PCDHGA7 Protocadherin gamma-A7, Homo sapiens

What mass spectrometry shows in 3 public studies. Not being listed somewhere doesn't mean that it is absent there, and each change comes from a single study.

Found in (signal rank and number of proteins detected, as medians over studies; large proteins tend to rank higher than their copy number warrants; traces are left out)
- melanoma  no. 4900 of 7300 (1 study)

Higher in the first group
- 10 mM FAC vs untreated [human Huh7 hepatoma cells]: quantified only in 10 mM FAC (n=4)
- A-83-01 vs no inhibitor, both with TGFb [human LX2 hepatic stellate cells]: 2x (n=3)